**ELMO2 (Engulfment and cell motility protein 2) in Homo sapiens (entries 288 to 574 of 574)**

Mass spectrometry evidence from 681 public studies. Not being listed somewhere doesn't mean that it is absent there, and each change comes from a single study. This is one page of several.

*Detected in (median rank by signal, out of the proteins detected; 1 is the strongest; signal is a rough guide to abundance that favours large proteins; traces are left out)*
• interventricular septum	no. 2900 of 5400 (1 study)
• liver	no. 2700 of 4600 (5 studies, 1600 to 3900)
• OECM-1 cells	no. 3300 of 6700 (1 study)
• melanoma	no. 3400 of 7400 (2 studies, 3300 to 3500)
• liver metastasis	no. 3400 of 7000 (1 study)
• HaCaT cells (Homo sapiens with Human alphaherpesvirus 1)	no. 3300 of 6600 (1 study)
• A1847 cells	no. 2700 of 4400 (1 study)
• U251 cells	no. 3300 of 6600 (2 studies, 2800 to 3800)
• HLE-B3 cells	no. 2800 of 4600 (1 study)
• HPAC cells	no. 3200 of 6100 (1 study)
• tonsil	no. 2900 of 5000 (1 study)
• MFM223 and MDA-MB-231 cells	no. 3400 of 6900 (1 study)
• iPSC-derived cardiac cells	no. 3400 of 6800 (1 study)
• craniopharyngioma	no. 2500 of 3600 (1 study)
• brainstem	no. 2600 of 4000 (1 study)
• DKFZ-BT40 cells	no. 3100 of 5600 (1 study)
• SKM-1 cells	no. 3200 of 6000 (1 study)
• PLB-985 cells	no. 3200 of 5900 (1 study)
• ovarian carcinoma	no. 2700 of 4400 (1 study)
• cerebellum	no. 2500 of 3800 (1 study)
• DAOY cells	no. 3200 of 5900 (2 studies, 2200 to 4200)
• pancreatic stellate cells	no. 2700 of 4200 (1 study)
• kidney cortex	no. 3300 of 6200 (1 study)
• telencephalic organoids	no. 3200 of 5900 (1 study)
• U-937 cells	no. 3300 of 6100 (4 studies, 2300 to 4500)
• SiHa cells (Homo sapiens with Human papillomavirus type 16)	no. 2600 of 3900 (1 study)
• MDA-MB-231-LM2 cells	no. 3100 of 5600 (1 study)
• embryonic stem cells	no. 3800 of 8100 (4 studies, 1800 to 4100)
• WM239A cells	no. 3600 of 7200 (1 study)
• SNU-C5 cells (Homo sapiens with Escherichia coli)	no. 4000 of 9100 (1 study)
• QBI-293 cells	no. 3500 of 7000 (1 study)
• RS4;11 cells	no. 3200 of 5800 (1 study)
• RCC4 cells	no. 3400 of 6300 (1 study)
• A2780 cells	no. 3700 of 7600 (2 studies, 3500 to 3900)
• kidney organoids	no. 2800 of 4200 (1 study)
• bone marrow plasma cells	no. 3300 of 5900 (1 study)
• SNU-423 cells	no. 3500 of 6600 (1 study)
• induced pluripotent stem cells	no. 3800 of 7800 (11 studies, middle half 2900 to 4600)
• HMy2.C1R cells	no. 3800 of 7700 (1 study)
• bronchoalveolar lavage fluid	no. 2900 of 4600 (1 study)
• A549 cells (Homo sapiens with Influenza B virus)	no. 3200 of 5300 (1 study)
• keratinocytes	no. 3100 of 4900 (1 study)
• pelvis	no. 3200 of 5400 (1 study)
• Flp-In T-REx 293 cells	no. 4000 of 8300 (1 study)
• umbilical vein endothelial cells	no. 3300 of 5500 (2 studies, 2900 to 3600)
• Hep3B2.1-7 cells	no. 3500 of 6600 (1 study)
• Caco-2 cells	no. 3700 of 7100 (2 studies, 3400 to 4000)
• KG-1a cells	no. 3400 of 6000 (1 study)
• Caco-2 cells (Homo sapiens with Severe acute respiratory syndrome coronavirus 2)	no. 3500 of 6300 (2 studies, 3000 to 4000)
• LGG275 astrocytoma cells	no. 3200 of 5300 (1 study)
• articular chondrocytes	no. 3700 of 7200 (1 study)
• colon	no. 3300 of 5600 (2 studies, 2800 to 3800)
• AC16 cells	no. 3600 of 6500 (2 studies, 3500 to 3700)
• BLM cells	no. 3900 of 7700 (1 study)
• liver sinusoidal endothelial cells	no. 3700 of 6800 (1 study)
• KM12 cells	no. 2900 of 4300 (1 study)
• HEK293 cells	no. 3800 of 7100 (26 studies, middle half 3300 to 4300)
• neurons	no. 3400 of 5800 (1 study)
• K029A cells	no. 3600 of 6600 (1 study)
• vertebra	no. 3400 of 5700 (1 study)
• 2-cell embryo	no. 3500 of 6100 (1 study)
• SNU-C5 cells	no. 4000 of 8000 (1 study)
• MUTZ-3 cells	no. 2900 of 4200 (1 study)
• 293T cells	no. 3900 of 7600 (1 study)
• VCaP cells	no. 3600 of 6300 (2 studies, 3500 to 3600)
• double-positive cells	no. 3400 of 5800 (1 study)
• esophagus	no. 3500 of 6000 (1 study)
• LS180 cells	no. 4700 of 11000 (1 study)
• KM12L4a cells	no. 3400 of 5600 (1 study)
• A549-ACE2 cells (Homo sapiens with Severe acute respiratory syndrome-related coronavirus)	no. 3100 of 4800 (1 study)
• MelJuSo cells	no. 3700 of 6700 (1 study)
• 293T cells (Homo sapiens with Severe acute respiratory syndrome coronavirus 2)	no. 4000 of 7600 (1 study)
• Jurkat cells	no. 3900 of 7500 (9 studies, middle half 3600 to 4500)
• HK-2 cells (Homo sapiens with Severe acute respiratory syndrome coronavirus 2)	no. 3000 of 4300 (1 study)
• SK-MEL-147 cells	no. 4100 of 8000 (1 study)
• JJN-3 cells	no. 4200 of 8400 (1 study)
• SH-SY5Y cells	no. 4200 of 8600 (8 studies, middle half 3700 to 4800)
• substantia nigra	no. 3200 of 5000 (2 studies, 2900 to 3600)
• EOL-1 cells	no. 3500 of 5900 (1 study)
• KG-1 cells	no. 3600 of 6000 (1 study)
• PNT1A cells	no. 3300 of 5300 (1 study)
• Huh7 cells	no. 4100 of 7900 (6 studies, 3100 to 4900)
• patient-derived tumoroids	no. 3800 of 6600 (1 study)
• ovarian tumor	no. 4000 of 7300 (3 studies, 3400 to 5300)
• Huh7 cells (Homo sapiens with Severe acute respiratory syndrome coronavirus 2)	no. 4000 of 7600 (1 study)
• iPSC-derived myoblasts	no. 3500 of 5700 (1 study)
• left ventricle	no. 3800 of 6700 (2 studies, 3400 to 4200)
• 22Rv1 cells	no. 3300 of 5100 (1 study)
• K562 cells	no. 4100 of 7700 (5 studies, 3100 to 5300)
• iPSC-derived cardiomyocytes	no. 4400 of 8800 (2 studies, 3600 to 5100)
• SW620 cells	no. 3800 of 6800 (3 studies, 2100 to 4000)
• CD34+ hematopoietic stem/progenitor cells	no. 3900 of 7000 (1 study)
• SK-N-BE(2) cells	no. 3800 of 6800 (2 studies, 3700 to 4000)
• SK-MEL-2 cells	no. 3800 of 6600 (1 study)
• kidney tubules	no. 3300 of 5000 (1 study)
• DLD-1 cells	no. 4400 of 8900 (3 studies, 4200 to 5100)
• colorectal tumor	no. 4200 of 8000 (2 studies, 3300 to 5200)
• hippocampal graft (Homo sapiens with Mus musculus)	no. 4100 of 7600 (1 study)
• vertebra bone marrow	no. 3500 of 5400 (1 study)
• germinal vesicle oocytes	no. 3700 of 6000 (1 study)
• H441 cells	no. 4200 of 7700 (2 studies, 4000 to 4400)
• BT-474 cells	no. 4100 of 7300 (2 studies, 2400 to 5800)
• brain organoids (Homo sapiens with Oropouche virus)	no. 3500 of 5200 (1 study)
• NALM-6 cells	no. 4300 of 8100 (1 study)
• SW480 cells	no. 4100 of 7400 (6 studies, 2700 to 5400)
• A549 cells (Homo sapiens with Human adenovirus C serotype 5)	no. 3600 of 5600 (1 study)
• exocrine pancreas	no. 4000 of 6700 (1 study)
• induced hepatocytes	no. 3800 of 5900 (1 study)
• HAP1 cells	no. 4200 of 7200 (8 studies, middle half 3600 to 4700)
• neural progenitor cells	no. 4200 of 7300 (3 studies, 3800 to 4400)
• HCT116 cells	no. 4200 of 7300 (12 studies, middle half 3500 to 4400)
• urothelial cells	no. 4300 of 7500 (1 study)
• A375 cells	no. 4400 of 8000 (5 studies, 3100 to 5400)
• BE(2)-C cells	no. 4300 of 7400 (1 study)
• HaCaT cells	no. 4600 of 8400 (3 studies, 2800 to 6300)
• urothelial cells (Homo sapiens with BK polyomavirus)	no. 4400 of 7500 (1 study)
• GP2d cells	no. 4200 of 6700 (1 study)
• cultured adipocytes	no. 3900 of 6000 (1 study)
• Ewing sarcoma cells	no. 4400 of 7300 (1 study)
• MCF10A cells	no. 4400 of 7400 (3 studies, 3900 to 4700)
• head and neck squamous cell carcinoma tumor	no. 4900 of 9200 (1 study)
• SK-BR-3 cells	no. 3800 of 5600 (1 study)
• OV81.2 cells	no. 4300 of 7200 (1 study)
• NCI-H1975 cells	no. 4600 of 7900 (1 study)
• HL-60 cells	no. 3800 of 5500 (2 studies, 3700 to 3900)
• pancreatic islets	no. 4300 of 6900 (1 study)
• hepatic stellate cells	no. 4200 of 6400 (1 study)
• testis	no. 3900 of 5700 (1 study)
• pancreas	no. 4100 of 6200 (1 study)
• MM.1S cells	no. 4400 of 7000 (3 studies, 2800 to 5400)
• NCI-H929 cells	no. 4800 of 8500 (1 study)
• Mast97 cells	no. 4900 of 8700 (1 study)
• HEK293 Flp-In cells	no. 4800 of 8400 (1 study)
• Calu-3 cells (Homo sapiens with Severe acute respiratory syndrome coronavirus 2)	no. 4500 of 7400 (2 studies, 4400 to 4700)
• cultured cancer cells	no. 4800 of 8300 (1 study)
• organotypic epidermis	no. 4400 of 6700 (1 study)
• MDA-MB-468 cells	no. 5500 of 11000 (1 study)
• luminal progenitor cells	no. 4100 of 5800 (1 study)
• myocardium	no. 4100 of 6000 (1 study)
• iPSC-derived midbrain dopaminergic neurons	no. 4400 of 6800 (2 studies, 3900 to 5000)
• OVCAR-8 cells	no. 4200 of 6000 (1 study)
• LNCaP AI cells	no. 4500 of 6700 (1 study)
• SU.86.86 cells	no. 4900 of 7900 (1 study)
• T-ALL cells	no. 4800 of 7500 (1 study)
• Calu-3 cells	no. 4800 of 7400 (1 study)
• HT-29 cells	no. 5200 of 8300 (4 studies, 4200 to 6100)
• MAST109 cells	no. 5400 of 8700 (1 study)
• OV231 cells	no. 5000 of 7200 (1 study)
• prostate cancer cells	no. 5800 of 9600 (1 study)

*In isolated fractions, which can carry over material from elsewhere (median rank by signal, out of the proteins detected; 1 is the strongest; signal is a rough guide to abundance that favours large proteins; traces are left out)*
• fibroblasts, organelles (Homo sapiens with Murine respirovirus)	no. 510 of 6700 (1 study)
• fibroblasts, organelles	no. 580 of 6700 (1 study)
• metastatic melanoma tissue, extracellular vesicles	no. 750 of 6000 (1 study)
• Huh7 cells, cytoplasm	no. 1000 of 5700 (1 study)
• iPSC-derived cardiac fibroblast matrix, decellularized extracellular matrix	no. 1400 of 5700 (1 study)
• engineered vascular tissue, ECM-enriched extract (guanidine)	no. 1600 of 7800 (1 study)
• LNCaP cells, extracellular vesicles	no. 1200 of 3800 (1 study)
• fibroblasts, cytosol (Homo sapiens with Murine respirovirus)	no. 1600 of 5900 (1 study)
• engineered vascular tissue, soluble extract	no. 1800 of 8100 (1 study)
• fibroblasts, cytosol	no. 1600 of 6100 (1 study)
• fibroblasts, nucleus	no. 1800 of 6600 (1 study)
• spinal cord, synaptoneurosomes	no. 1600 of 5500 (1 study)
• fibroblasts, nucleus (Homo sapiens with Murine respirovirus)	no. 1800 of 6600 (1 study)
• glioblastoma cells, mitochondria-associated membranes	no. 1900 of 7500 (1 study)

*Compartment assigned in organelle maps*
• cytosol	NCI-H1975 cells, NCI-H2009 cells, HEK293 cells, iNeurons
• cytosol, including cytoskeleton	HCC827 cells, MCF7 cells
• nucleus	CFBE41o- cells

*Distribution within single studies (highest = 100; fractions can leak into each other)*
• thyroid cancer cells 100, pleura cancer cell lines 94, kidney cancer cell lines 67, central nervous system cancer cell lines 59, down to esophagus cancer cell lines 20
• HCC1569 cells 100, BT-549 cells 75, HCC1954 cells 50, SK-BR-3 cells 43, down to HCC70 cells 28
• MDA-MB-157 cells 100, HCC1419 cells 85, CAL-51 cells 84, HCC38 cells 82, down to T47D cells 43
• MDA-MB-231 cells 100, SUM185PE cells 98, BT-549 cells 86, MDA-MB-453 cells 56, down to MDA-MB-468 cells 46
• Kupffer cells 100, liver sinusoidal endothelial cells 20, hepatic stellate cells 9, hepatocytes 3
• foreskin fibroblasts 100, embryoid bodies 55, induced pluripotent stem cells 40
• RKO cells 100, induced pluripotent stem cells 80, HT-29 cells 46
• foreskin fibroblasts 100, embryonic stem cells 49, embryoid bodies 45
• THP-1 cells 100, OCI-AML3 cells 82, MM1 cells 76, MOLM-13 cells 74, down to NB4 cells 11
• SH-4 cells 100, RPMI-7951 cells 98, SK-MEL-1 cells 96, SK-MEL-3 cells 93, down to A375 cells 34
• TALL-104 cells 100, DND-41 cells 52, P12-ICHIKAWA cells 50, SEM cells 48, down to SUP-B15 cells 15
• foreskin fibroblasts 100, 2102Ep cells 20, embryonic stem cells 19
• HUVEC 100, iPSC-derived endothelial cells 69, induced pluripotent stem cells 23
• fractions of trophectoderm stem cells: extracellular vesicles 100, whole 32, nanovesicles 21
• SK-N-AS cells 100, HEK293T cells 55, Jurkat cells 41, CAL-33 cells 35
• stromal vascular fraction 100, white adipose tissue 75, adipocytes 31
• RPE1 cells 100, U2OS cells 88, HEK293T cells 64, HCT116 cells 48
• HLE cells 100, HepG2 cells 97, SNU-387 cells 82, Huh7 cells 78, down to HuH-1 cells 36
• NCI-H2030 cells 100, BLM cells 92, SK-MEL-2 cells 87, SK-MEL-147 cells 84, down to A431 cells 16
• AsPC-1 cells 100, MIA PaCa-2 cells 63, SW1990 cells 61, PANC-1 cells 54, down to Panc 10.05 cells 1
• HLE cells 100, HepG2 cells 97, PH5CH-LTm cells 83, SNU-387 cells 82, down to HuH-1 cells 36
• NOMO-1 cells 100, K562 cells 33, MOLM-16 cells 12

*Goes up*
• osteogenic induction for 14 days vs growth medium (day 0), mock control cells, in human ASC/TERT1 adipose-derived mesenchymal stem cells carrying an empty vector: 1.5x (n=3)
• osteogenic induction for 14 days vs growth medium (day 0), control shRNA cells, in human ASC/TERT1 adipose-derived mesenchymal stem cells carrying a control shRNA vector: 1.6x (n=3)
• BT-549 triple-negative breast cancer cells vs non-tumorigenic MCF-10A cells, in human BT-549 breast cancer cells vs human MCF-10A breast epithelial cells: 1.6x (n=9)
• hESC-macrophage engraftment vs no macrophages, day 3, in engineered cardiac microtissues from human embryonic stem cell-derived cardiomyocytes and fibroblasts: 2.3x (n=7)
• day 43 vs day 0 of differentiation, in human cerebral organoids derived from stem cells: 1.4x (n=4)
• day 70 vs day 0 of differentiation, in human cerebral organoids derived from stem cells: 1.7x (n=4)
• day 120 vs day 0 of differentiation, in human cerebral organoids derived from stem cells: 1.7x (n=4)
• cortical organoids (IDMA medium) vs undifferentiated iPSCs, in 10-week cortical organoids differentiated from human induced pluripotent stem cells vs human induced pluripotent stem cells (UCLiOO017-A-1 line): 1.5x (n=3)
• gefitinib-resistant HCC827/GR vs parental HCC827, in human HCC827 lung adenocarcinoma cells: 1.6x (n=3)
• 14 days on 2D polystyrene vs day 0, in CD34-positive hematopoietic stem cells from mobilized peripheral blood of healthy donors, expanded in vitro: 2x (n=4)
• miR-940 overexpression vs control pre-miR transfection, in human HT-1080 fibrosarcoma cells: 1.7x (n=4)
• ionizing radiation-induced senescence vs proliferating cells, in human hTERT RPE-1 retinal pigment epithelial cells: 1.5x (n=4)
• induced hepatocytes vs iPSCs, both control, in induced hepatocytes differentiated from human iPSCs in culture vs human induced pluripotent stem cells: 1.7x (n=5)
• day 7 of neuronal induction vs undifferentiated iPSCs, in human iPSC-derived cells carrying doxycycline-inducible NGN2, cultured feeder-free: 3.5x (n=3)
• day 14 of neuronal induction vs undifferentiated iPSCs, in human iPSC-derived cells carrying doxycycline-inducible NGN2, cultured feeder-free: 3.6x (n=3)
• Crohn's disease vs healthy control, in intestinal biopsies (ileum or colon) from newly diagnosed, treatment-naive patients and healthy controls: 1.5x (n=67)
• day 60 vs day 5 of maturation, wild type, in human iPSC-derived cardiomyocytes: 2.7x (n=3)
• iPSC-derived endothelial cells (day 21) vs undifferentiated iPSCs, in human iPSC-derived endothelial cells vs human induced pluripotent stem cells: 3x (n=3)
• IFNγ plus LPS vs IL-4 (48 h), in macrophages differentiated from human induced pluripotent stem cells: 1.5x (n=3)
• day 10 of neuronal differentiation vs undifferentiated iPSCs, in human KOLF2.1J iPSCs differentiated into neurons in culture: 1.8x (n=5)
• day 14 of neuronal differentiation vs undifferentiated iPSCs, in human KOLF2.1J iPSCs differentiated into neurons in culture: 1.8x (n=5)
• day 21 of neuronal differentiation vs undifferentiated iPSCs, in human KOLF2.1J iPSCs differentiated into neurons in culture: 1.8x (n=5)
• day 28 of neuronal differentiation vs undifferentiated iPSCs, in human KOLF2.1J iPSCs differentiated into neurons in culture: 2x (n=5)
• day 34 vs day 22 of differentiation, in kidney organoids differentiated from human induced pluripotent stem cells: 1.9x (n=3)
• day 15 of differentiation vs day 0, wild type, in human LUHMES cells differentiated towards neurons in culture: 2.1x (n=3)
• TGF-β1 (10 days) vs untreated, in human MCF10A cells: 1.5x (n=2)
• palbociclib (7 days) vs DMSO, in serum-containing medium, in human MDA-MB-231 breast cancer cells: 1.4x (n=2)
• palbociclib (7 days) vs DMSO, serum-free medium for the last 24 h, in human MDA-MB-231 breast cancer cells: 1.3x (n=3)
• MDA-MB-231 triple-negative breast cancer cells vs non-tumorigenic MCF-10A cells, in human MDA-MB-231 breast cancer cells vs human MCF-10A breast epithelial cells: 3.2x (n=9)
• PC3 prostate cancer cells vs benign RWPE-1 cells, both in MEM, in human PC3 prostate cancer cells vs human RWPE-1 benign prostate epithelial cells: 4.1x (n=3)
• doxycycline-induced EWSR1-FLI1 knockdown vs untreated, in human RD-ES Ewing sarcoma cells with doxycycline-inducible EWSR1-FLI1 shRNA: 1.5x (n=3)
• day 3 vs day 0 of neuronal induction, 2D culture, in human ReNcell neural stem cells differentiated into neurons: 1.5x (n=2)
• day 18 vs day 0 of neuronal induction, 2D culture, in human ReNcell neural stem cells differentiated into neurons: 1.4x (n=2)
• differentiated vs undifferentiated, wild type, in human SH-SY5Y neuroblastoma cells: 1.5x (n=3)
• heterozygous USP7 knockout vs wild type, differentiated, in human SH-SY5Y neuroblastoma cells: 1.7x (n=3)
• FT671 vs DMSO, undifferentiated, in human SH-SY5Y neuroblastoma cells: 1.5x (n=3)
• 2 days after wounding vs 1 day after wounding, in full-thickness skin biopsies from leg wounds of healthy older adults: 2x (n=14)
• 7 days after wounding vs 1 day after wounding, in full-thickness skin biopsies from leg wounds of healthy older adults: 1.5x (n=14)
• prostratin vs untreated, in human U1 promonocytic cells latently infected with HIV-1: 1.4x (n=3)

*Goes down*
• gemcitabine (20 nM, 24 h) vs untreated, in human A375 melanoma cells: 1.6x (n=3)
• riboflavin-deficient vs 1 µM riboflavin medium, 144 h, in human A375 melanoma cells: 1.6x (n=5)
• CR-1-31-B (10 nM, 36 h) vs DMSO, in human A375 melanoma cells: 1.7x (n=4)
• BRAF-inhibitor-resistant A375R vs parental A375, both DMSO-treated, in BRAF-inhibitor-resistant human A375R melanoma cells selected with PLX4032 vs human A375 melanoma cells: 1.5x (n=4)
• EBV infection (2 days) vs uninfected, in primary B cells isolated from human peripheral blood and cultured: 2x (n=3)
• EBV infection (4 days) vs uninfected, in primary B cells isolated from human peripheral blood and cultured: 2.2x (n=3)
• EBV infection (7 days) vs uninfected, in primary B cells isolated from human peripheral blood and cultured: 2.1x (n=3)
• EBV infection (14 days) vs uninfected, in primary B cells isolated from human peripheral blood and cultured: 2.1x (n=3)
• EBV infection (28 days) vs uninfected, in primary B cells isolated from human peripheral blood and cultured: 2.1x (n=3)
• colorectal adenocarcinoma vs matched benign colonic mucosa, in colorectal adenocarcinoma tissue of colorectal cancer patients vs colonic mucosa of colorectal cancer patients: 1.7x (n=15)
• rosiglitazone vs solvent control, in adipocytes differentiated in culture from stromal vascular fraction cells of human subcutaneous adipose tissue: 1.5x (n=7)
• cerebral amyloid angiopathy vs non-demented controls (Braak 0-3), in frontal cortex tissue homogenates from human donors: 1.7x (n=5)
• indisulam (24 h) vs DMSO, in human HCT116 cells: 1.5x (n=6)
• hypoxia (1% O2, 1 week) vs normoxia (21% O2), in human HEK293 wild-type cells: 1.6x (n=3)
• narciclasine (24 h) vs DMSO, in human HMC3 microglial cells: 1.5x (n=3)
• iPSC 201B7 vs parental dermal fibroblasts, in human induced pluripotent stem cells 201B7 vs human dermal fibroblasts HDF1388 in culture: 3.4x (n=3)
• day 17 of differentiation vs day 0, in human induced pluripotent stem cells differentiated into keratinocytes in culture: 1.7x (n=5)
• day 7 of differentiation vs day 0 iPSCs, in human Ff-I01 iPSCs differentiated into hepatocyte-like cells in 2D culture: 1.7x (n=3)
• day 9 of differentiation vs day 0 iPSCs, in human Ff-I01 iPSCs differentiated into hepatocyte-like cells in 2D culture: 1.5x (n=3)
• lymphocyte-rich hepatocellular carcinoma vs adjacent normal tissue, in formalin-fixed paraffin-embedded liver tissue from patients with hepatocellular carcinoma: 1.6x (n=13)
• compound T (48 h) vs DMSO, in human LNCaP cells: 1.8x (n=3)
• 100 nM crenolanib vs DMSO control, in extracellular vesicles secreted by human MOLM-14 acute myeloid leukemia cells: 1.6x (n=3)
• 10 nM crenolanib plus 50 nM HPI-1 vs DMSO control, in extracellular vesicles secreted by human MOLM-14 acute myeloid leukemia cells: 1.5x (n=3)
• 5 uM brequinar (24 h) vs DMSO, in human PaTu-8902 pancreatic cancer cells: 1.4x (n=3)
• 5 uM brequinar (7 days) vs DMSO, in human PaTu-8902 pancreatic cancer cells: 1.4x (n=3)
• long-term zinc treatment vs untreated, in human PC-3 prostate cancer cells: 3.1x (n=3)
• chronic vs acute stimulation at day 6, in in vitro stimulated primary human T cells: 2.2x (n=3)
• chronic vs acute stimulation at day 8, in in vitro stimulated primary human T cells: 3.4x (n=3)
• doxycycline-induced EWSR1-FLI1 knockdown vs untreated, in human TC-32 Ewing sarcoma cells with doxycycline-inducible EWSR1-FLI1 shRNA: 5.2x (n=3)
• 32 °C vs 37 °C in non-silencing control cells, in human U-2 OS osteosarcoma cells: 1.6x (n=4)

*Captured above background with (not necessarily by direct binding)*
• anti-PP4C vs IgG, control shRNA, in immunoprecipitates from human 59M ovarian cancer cells: quantified only in ctrl PP4C IP (n=3)
• FLAG-Usp25 pull-down vs FLAG tag alone, both infected with influenza A H1N1pdm virus, in anti-FLAG pull-downs from human A549 cells: 3.8x (n=3)
• IL-23alpha co-IP vs empty vector, both UV-irradiated, in co-immunoprecipitates from transfected human cells: 3x (n=3)
• EPHB6-BirA*-FLAG pull-down vs YFP-BirA*-FLAG control, in streptavidin pull-downs from human Flp-In T-REx HEK293 cells expressing BirA* fusion proteins, treated with tetracycline and biotin: 11x (n=3)
• EPHA2-BirA*-FLAG BioID vs YFP-BirA*-FLAG control, in streptavidin pull-downs from human HEK293 T-REx cells expressing BirA*-FLAG fusions, induced with tetracycline and treated with biotin: 8.8x (n=3)

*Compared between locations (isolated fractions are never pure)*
• embryonal carcinoma cells vs foreskin fibroblasts, in Homo sapiens: 4.6x lower (n=3)
• primary adipocytes vs stromal vascular fraction, in Homo sapiens: 3.3x lower (n=7)
• immune-enriched vs tumor-enriched cellular neighborhood, in archival FFPE triple-negative breast cancer tissue, laser-microdissected cellular neighborhoods: 2.4x higher (n=4)
• nucleus vs cytosol, resting cells, in Homo sapiens CD4+ T cells: 1.9x lower (n=3)
• membrane/organelle fraction vs cytosol, resting cells, in Homo sapiens CD4+ T cells: 1.8x lower (n=3)
• cultured fibroblasts vs cultured keratinocytes, in Homo sapiens: 3.9x higher (n=5)
• embryonic stem cells vs foreskin fibroblasts, in Homo sapiens: 3.7x lower (n=3)
• fibroblasts vs iPSCs, in Homo sapiens: 2.3x higher (n=3)
• foreskin fibroblasts vs H9 embryonic stem cells, in Homo sapiens: 1.5x higher (n=3)
• foreskin fibroblasts vs HS980 embryonic stem cells, in Homo sapiens: 2x higher (n=3)
• nuclear vs cytoplasmic fraction, mock-infected, in Homo sapiens foreskin fibroblasts: 8.7x lower (n=3)
• nuclear fraction vs cytoplasmic fraction, in Homo sapiens HEK293F cells: 1.7x lower (n=4)
• microsomes vs cell lysate, in human HEK293T cells expressing cleavable epitope-tagged REEP5: 1.4x lower (n=3)
• HT-29 cells vs iPSCs, in Homo sapiens: 1.7x lower (n=3)
• HUVECs vs iPSCs, in Homo sapiens: 4.1x higher (n=3)
• liver sinusoidal endothelial cells vs hepatocytes, in Homo sapiens: 4.7x higher (n=3)
• monocytes vs CD8+ T cells, in Homo sapiens: 1.7x higher (n=4)
• nucleus vs cytosol, in human neural stem cells: 1.6x lower (n=4)
• hSYN1::dTomato+ neurons vs SOX2::EGFP+ progenitors at day 60, in Homo sapiens: 1.4x higher (n=3)
• stroma vs tumor epithelium, in Homo sapiens: 3.3x higher (n=15)
• extracellular vesicles vs whole cell lysate, in Homo sapiens trophectoderm stem cells: 3.2x higher (n=6)

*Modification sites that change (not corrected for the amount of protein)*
• S503 phosphorylation (Q96JJ3): kinase-dead DYRK1A(K188R)-SFB vs wild-type DYRK1A-SFB overexpression, in human RPE-1 retinal pigment epithelial cells: 1.3x lower (n=4)
• S523 phosphorylation (Q96JJ3): 10% serum (10 min) vs untreated, in human HepG2 cells: 1.5x lower (n=4)
• S94 phosphorylation (Q96JJ3): DYRK1B-SFB overexpression (doxycycline, 36 h) vs DYRK1B control line, in human RPE1 epithelial cells: 1.6x higher (n=2)
• T338 phosphorylation (Q96JJ3): 10% serum (10 min) vs untreated, in human cardiac myocytes (HCM) in culture: 2x higher (n=4)